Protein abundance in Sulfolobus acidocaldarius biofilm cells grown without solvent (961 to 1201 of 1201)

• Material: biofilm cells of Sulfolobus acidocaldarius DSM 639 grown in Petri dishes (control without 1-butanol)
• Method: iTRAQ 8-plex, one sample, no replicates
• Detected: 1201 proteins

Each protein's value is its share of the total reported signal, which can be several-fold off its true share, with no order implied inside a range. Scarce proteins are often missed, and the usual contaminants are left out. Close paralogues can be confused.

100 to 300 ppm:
Gene	Accession	Protein
argG	Q4J8F1	Argininosuccinate synthase
cbiX	Q4JAI2	Sirohydrochlorin cobaltochelatase
hemA	Q4JAM9	Glutamyl-tRNA reductase
hisB	Q4J8J1	Imidazoleglycerol-phosphate dehydratase
hisD	Q4J8I8	Histidinol dehydrogenase
hisF	Q4J8I9	Imidazole glycerol phosphate synthase subunit HisF
leuS2	Q4J8J7	Leucine--tRNA ligase 2
nth	Q4J8R2	Endonuclease III
ogt	Q4J9C6	Methylated-DNA--protein-cysteine methyltransferase
pckG	Q4J9S8	Phosphoenolpyruvate carboxykinase [GTP]
Saci_0013	Q4JCN6	ADP-ribose diphosphatase
Saci_0023	Q4JCM6	Quinolinate synthase A
Saci_0045	Q4JCK4	Conserved protein
Saci_0054	Q4JCJ5	ferritin-like protein
Saci_0112	Q4JCE2	Iron dependent repressor
Saci_0127	Q4JCC9	tRNA(Met) cytidine acetyltransferase
Saci_0204	Q4JC56	chromosome segregation protein SegA
Saci_0258	Q4JC04	MetI-like ABC transporter transmembrane domain
Saci_0269	Q4JBZ4	transposase
Saci_0271	Q4JBZ2	MBL fold metallo-hydrolase
Saci_0353	Q4JBR0	OsmC-like protein
Saci_0356	Q4JBQ7	DUF1059 domain-containing protein
Saci_0399	Q4JBL4	Precorrin-8X methylmutase
Saci_0428	Q4JBI8	tRNAMet cytidine acetyltransferase
Saci_0495	Q4JBC8	PIN domain-containing protein
Saci_0549	Q4JB84	L-aspartate oxidase
Saci_0555	Q4JB79	Hypothetical conserved protein
Saci_0607	Q4JB30	Brix domain-containing ribosomal biogenesis protein
Saci_0687	Q4JAW2	Bifunctional nuclease, with DNase and RNase activity
Saci_0769	Q4JAN7	tRNA pseudouridine13 synthase/probable asparaginyl-tRNA synthase
Saci_0774	Q4JAN2	Transcriptional regulator, PadR family
Saci_0855	Q4JAF7	Archaeal TRASH transcription regulator
Saci_0869	Q4JAE4	glycosyl transferase family 1
Saci_0904	Q4JAB3	Transcriptional regulator containing HTH domain, ArsR family
Saci_0914	Q4JAA3	uroporphyrinogen-III C-methyltransferase
Saci_0941	Q4JA77	Zn-dependent hydrolase of the beta-lactamase fold
Saci_0943	Q4JA75	Transcriptional regulator, contains N-terminal RHH domain
Saci_0952	Q4JA66	Molybdopterin converting factor, small subunit
Saci_0954	Q4JA64	5'-deoxynucleotidase, HD superfamily hydrolase
Saci_0983	Q4JA36	Dihydroxyacetone phosphatase
Saci_1012	Q4JA12	Mn-dependent transcriptional regulator (DtxR family)
Saci_1013	Q4JA11	alanine dehydrogenase
Saci_1230	Q4J9F4	aminopyrimidine aminohydrolase
Saci_1239	Q4J9E5	TPR repeats containing protein
Saci_1287	Q4J9A2	RNA 2',3'-cyclic phosphodiesterase
Saci_1293	Q4J995	Short-chain dehydrogenase/reductase
Saci_1314	Q4J980	DNA topoisomerase VI (ATP-hydrolysing), subunit A
Saci_1333	Q4J961	FAD synthase
Saci_1339	Q4J951	Conserved Archaeal protein
Saci_1353	Q4J941	Vitamin B12-dependent ribonucleoside-diphosphate reductase
Saci_1368	Q4J928	phosphoglycerate dehydrogenase
Saci_1387	Q4J910	Antidote-toxin recognition MazE
Saci_1415	Q4J8Y5	Conserved protein
Saci_1489	Q4J8R4	radical SAM protein
Saci_1512	Q4J8P8	UPF0173 metal-dependent hydrolase Saci_1512
Saci_1574	Q4J8J3	histidinol-phosphate transaminase
Saci_1624	Q4J8E2	Gentisate 1,2-dioxygenase
Saci_1642	Q4J8C8	L-threonylcarbamoyladenylate synthase
Saci_1665	Q4J8A6	Small heat shock protein hsp20 family
Saci_1712	Q4J863	2-oxopent-4-enoate hydratase
Saci_1824	Q4J7V0	Endonuclease related to archaeal Holliday junction resolvase
Saci_1831	Q4J7U2	Transciptional regulator, contains HTH domain
Saci_1887	Q4J7P0	Endonuclease GajA/Old nuclease/RecF-like AAA domain-containing protein
Saci_1899	Q4J7M9	CRISPR assocaited protein, Cas10-like subunit Type III-A effector complex
Saci_1956	Q4J7H2	MarR family transcriptional regulator
Saci_1963	Q4J7G6	Sulredoxin
Saci_2016	Q4J7C0	Radical SAM superfamily enzyme
Saci_2017	Q4J7B8	Phosphohistidine phosphatase SixA
Saci_2020	Q4J7B5	dTMP kinase
Saci_2084	Q4J754	MFS family permease
Saci_2119	Q4J712	RecB family nuclease with coiled-coil N-terminal domain
Saci_2142	Q4J6Z5	Amidohydrolase-related protein
Saci_2150	Q4J6Z0	Metal-dependent hydrolase of the beta-lactamase superfamily II
Saci_2152	Q4J6Y5	(+)-gamma-lactamase
Saci_2177	Q4J6W6	Metal-dependent hydrolase of the beta-lactamase superfamily
Saci_2190	Q4J6V5	malate synthase
Saci_2198	Q4J6U6	Thiosulfate sulfurtransferase
Saci_2242	Q4J6Q4	Ta0938 protein
Saci_2251	Q4J6P5	Pyruvate/ketoisovalerate oxidoreductase, subunit D (iron-sulfur binding)
Saci_2359	Q4J6E2	HTH-type transcriptional regulator
Saci_2365	Q4J6D7	mevalonate kinase
tfe	Q4JAZ3	Transcription factor E

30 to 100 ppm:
Gene name	Accession	Name
agl16	Q4JAK2	Archaeal glycosylation protein 16
amzA	Q4JB73	Archaemetzincin
argF	Q4J8Z2	Ornithine carbamoyltransferase
aroE	Q4JC75	Shikimate dehydrogenase (NADP(+))
cdc6-3	Q4JCP8	ORC1-type DNA replication protein 3
cdvC	F2Z6D2	Cell division protein C
dbh	Q4JB80	DNA polymerase IV
gatA	Q4J965	Glutamyl-tRNA(Gln) amidotransferase subunit A
gatC	Q4J966	Aspartyl/glutamyl-tRNA(Asn/Gln) amidotransferase subunit C
hisG	Q4J8J2	ATP phosphoribosyltransferase
metG	Q4J8M3	Methionine--tRNA ligase
rad50	O33600	DNA double-strand break repair Rad50 ATPase
rnhB	Q4JA60	Ribonuclease HII
rpo5	P11521	DNA-directed RNA polymerase subunit Rpo5
Saci_0030	Q4JCL9	S-adenosyl-L-methionine-dependent methyltransferase
Saci_0039	Q4JCL0	nucleoside-triphosphate diphosphatase
Saci_0047	Q4JCK2	purine nucleosidase
Saci_0107	Q4JCE7	molybdopterin-guanine dinucleotide biosynthesis protein B
Saci_0121	Q4JCD4	NUDIX hydrolase
Saci_0123	Q4JCD2	MBL fold metallo-hydrolase
Saci_0159	Q4JC99	uracil-DNA glycosylase
Saci_0161	Q4JC97	Iron dependent repressor
Saci_0177	Q4JC83	Archaeal Cdc45
Saci_0187	Q4JC73	shikimate kinase
Saci_0188	Q4JC72	3-phosphoshikimate 1-carboxyvinyltransferase
Saci_0191	Q4JC69	Conserved protein
Saci_0239	Q4JC23	HAD family hydrolase
Saci_0275	Q4JBY8	CESA-like glycosyltransferase
Saci_0281	Q4JBY2	DEAD/DEAH box helicase
Saci_0302	Q4JBW1	(S)-2-haloacid dehalogenase
Saci_0307	Q4JBV6	lipoate-protein ligase
Saci_0319	Q4JBU4	DUF1641 domain-containing protein
Saci_0327	Q4JBT6	Predicted heterodisulfide reductase subunit
Saci_0367	Q4JBP6	coenzyme A transferase
Saci_0389	Q4JBM4	xenobiotic-transporting ATPase
Saci_0390	Q4JBM3	PurM-like AIR synthase related protein
Saci_0398	Q4JBL5	cobalt-factor III methyltransferase
Saci_0400	Q4JBL3	cobalt-precorrin-8 methylmutase
Saci_0437	Q4JBI0	Lambda repressor-like class II aldolase
Saci_0447	Q4JBH0	5-formyltetrahydrofolate cyclo-ligase
Saci_0467	Q4JBF3	PIN domain-containing protein
Saci_0520	Q4JBA7	AAA+ superfamily ATPase fused to HTH and RecB nuclease domains
Saci_0565	Q4JB72	Protein archease
Saci_0598	Q4JB39	Putative RNA methyltransferase
Saci_0635	Q4JB05	Transcriptional regulator, xre family
Saci_0656	F2Z6H9	proteasome ATPase
Saci_0668	Q4JAX7	Conserved protein
Saci_0701	Q4JAU8	putative xanthine phosphoribosyltransferase
Saci_0717	Q4JAT3	16S rRNA (cytosine1407-C5)-methyltransferase
Saci_0718	Q4JAT2	Adenylate cyclase, class 2 (thermophilic)
Saci_0744	Q4JAQ9	Rossmann-fold NAD(P)(+)-binding protein
Saci_0780	Q4JAM6	hydroxymethylbilane synthase
Saci_0793	Q4JAL6	PIN-domain and Zn ribbon-containing protein
Saci_0795	Q4JAL4	Nuclear export mediator factor NEMF homolog
Saci_0804	Q4JAK5	DUF2153 domain-containing protein
Saci_0814	Q4JAJ8	DNA helicase
Saci_0819	Q4JAJ3	GTP cyclohydrolase IIa
Saci_0843	Q4JAG9	Ribbon-helix-helix transcriptional regulator CopG
Saci_0850	Q4JAG2	non-specific serine/threonine protein kinase
Saci_0859	Q4JAF3	DUF47 domain-containing protein
Saci_0870	Q4JAE3	glycosyl transferase family 2
Saci_0884	Q4JAD1	protein-serine/threonine phosphatase
Saci_0891	Q4JAC6	UPF0147 protein Saci_0891
Saci_0902	Q4JAB5	tRNA(Ser,Leu) C12 N-acetylase TAN1, contains THUMP domain
Saci_0918	Q4JA99	MobA-like NTP transferase
Saci_0935	Q4JA83	Conserved protein
Saci_0937	Q4JA81	HEPN domain containing protein
Saci_0942	Q4JA76	CopG family transcriptional regulator
Saci_0946	Q4JA72	ABC transporter ATP-binding protein
Saci_0959	Q4JA59	NMD protein affecting ribosome stability and mRNA decay
Saci_0962	Q4JA56	tRNA (N6-L-threonylcarbamoyladenosine37-C2)-methylthiotransferase
Saci_0996	Q4JA24	Conserved protein
Saci_0997	Q4JA23	S-methyl-5'-thioadenosine phosphorylase
Saci_1036	Q4J9Y7	dipeptide transport system permease
Saci_1037	Q4J9Y5	dipeptide transport system permease
Saci_1063	Q4J9W0	CRISPR-associated protein
Saci_1075	Q4J9U8	DsrE/DsrF-like family
Saci_1078	Q4J9U3	3-hydroxybutyryl-CoA dehydrogenase
Saci_1090	Q4J9T6	RNA helicase
Saci_1105	Q4J9S2	bifunctional aryldialkylphosphatase/arylesterase
Saci_1151	Q4J9N0	Cys-tRNA(Pro)/Cys-tRNA(Cys) deacylase, ybaK family
Saci_1168	Q4J9L6	alanine-tRNA ligase
Saci_1190	Q4J9J3	5-(carboxyamino)imidazole ribonucleotide mutase
Saci_1236	Q4J9E8	PIN domain containing protein
Saci_1246	Q4J9D8	Conserved protein
Saci_1247	Q4J9D7	purine-nucleoside phosphorylase
Saci_1294	Q4J996	Mg-dependent Dnase, TatD family
Saci_1301	Q4J990	Ribose-5-phosphate isomerase
Saci_1361	Q4J934	acetyl-CoA C-acetyltransferase
Saci_1388	Q4J909	ABC transporter ATP-binding protein
Saci_1393	Q4J905	Zn-dependent alcohol dehydrogenase
Saci_1403	Q4J8Z7	Conserved Crenarchaeal protein
Saci_1435	Q4J8W6	Zn finger protein
Saci_1439	F2Z6B6	limit dextrin alpha-1,6-maltotetraose-hydrolase
Saci_1470	Q4J8T9	nicotinate phosphoribosyl transferase
Saci_1498	Q4J8R0	ParB-like protein Saci_1498
Saci_1563	Q4J8K3	Nucleolar GTP-binding protein 2
Saci_1564	Q4J8K4	Conserved protein
Saci_1570	Q4J8J8	tRNA sulfurtransferase
Saci_1600	Q4J8G9	Phosphate uptake regulator
Saci_1606	Q4J8G2	methionine-tRNA ligase, subunit beta
Saci_1625	Q4J8E1	Uncharacterized protein
Saci_1636	Q4J8E3	homoserine dehydrogenase
Saci_1672	Q4J899	dUTP diphosphatase
Saci_1674	P46218	Uncharacterized protein Saci_1674
Saci_1694	Q4J879	serine/threonine protein kinase
Saci_1702	Q4J875	pyridine nucleotide-disulfide oxidoreductase
Saci_1762	Q4J814	ABC-type dipeptide/oligopeptide/nickel transport system, permease component
Saci_1770	Q4J805	phenylacetyl-CoA 1,2-epoxidase
Saci_1772	Q4J803	short-chain-enoyl-CoA hydratase
Saci_1775	Q4J800	Phenylacetic acid-responsive transcriptional repressor
Saci_1780	Q4J7Z5	pyroglutamyl-peptidase I
Saci_1801	Q4J7X4	Conserved Archaeal protein
Saci_1826	Q4J7U9	Conserved Archaeal protein
Saci_1836	Q4J7U0	Amidohydrolase
Saci_1872	Q4J7Q5	CRISPR-Cas system related helicase, Cas3 (C-terminal HD nuclease domain)
Saci_1893	Q4J7N6	CRISPR-Cas system related protein, RAMP superfamily Cas7 group
Saci_1916	Q4J7L2	Glycosyl transferase family 1
Saci_1921	Q4J7K7	Glycosyl transferase family 1
Saci_1930	Q4J7J6	ATPase AAA, contains DUF4143 domain
Saci_1934	Q4J7J4	FAD-dependent pyridine nucleotide reductase
Saci_1935	Q4J7J3	pyruvate dehydrogenase (quinone)
Saci_1939	Q4J7I6	2-dehydro-3-deoxy-D-arabinonate dehydratase
Saci_1950	Q4J7H5	GTPase subunit of restriction endonuclease
Saci_1953	Q4J7H6	PIN domain-containing protein
Saci_1976	Q4J7F1	SuaI restriction-modification system
Saci_1979	Q4J7E9	ArsR family transcriptional regulator
Saci_1991	Q4J7D8	Universally conserved protein
Saci_2005	Q4J7C2	Transcriptional regulator, contains HTH domain
Saci_2008	Q4J7D4	CRISPR-associated endoribonuclease Cas6
Saci_2030	Q4J7A5	PIN domain-containing protein
Saci_2032	Q4J7A2	Anaerobic glycerol-3-phosphate dehydrogenase subunit A
Saci_2083	Q4J753	cysteine hydrolase
Saci_2134	Q4J720	agmatinase/arginase
Saci_2153	Q4J6Y7	N-acetyltransferase
Saci_2165	Q4J6X6	glycerophosphodiester phosphodiesterase
Saci_2192	Q4J6V2	PIN domain-containing protein
Saci_2196	Q4J6U9	mandelate racemase or related enzyme of enolase superfamily
Saci_2228	Q4J6R8	indolepyruvate ferredoxin oxidoreductase, subunit B
Saci_2234	Q4J6Q9	short-chain acyl-CoA dehydrogenase
Saci_2253	Q4J6P2	Pyruvate/ketoisovalerate oxidoreductase, subunit B
Saci_2274	Q4J6M1	DUF3501 domain-containing protein
Saci_2321	Q4J6H5	glutamate synthase (NADPH), domain 1
Saci_2322	Q4J6H4	Cobalt-precorrin-5A hydrolase
Saci_2329	Q4J6G8	OB-fold containing protein
Saci_2371	Q4J6D3	S-adenosyl-L-methionine-dependent methyltransferase
thiI	Q4J6G3	Probable tRNA sulfurtransferase
trpD	Q4J8X7	Anthranilate phosphoribosyltransferase
trpF	Q4J8X6	N-(5'-phosphoribosyl)anthranilate isomerase
xpd	Q4JC68	ATP-dependent DNA helicase XPD

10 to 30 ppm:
Gene	Protein id	Protein
lipA	Q4JBV4	Lipoyl synthase
Saci_0443	Q4JBH4	adenylate kinase
Saci_0465	Q4JBF4	Uncharacterized protein
Saci_0796	Q4JAL3	non-specific serine/threonine protein kinase
Saci_1183	Q4J9K1	Conserved archaeal extracellular membrane protein
Saci_1569	Q4J8J4	MTH889-like protein
Saci_1670	Q4J8A1	Transcriptional regulator, MarR family
Saci_1757	Q4J819	cytosol nonspecific dipeptidase
Saci_1807	Q4J7W8	Metal-dependent hydrolase of the beta-lactamase superfamily II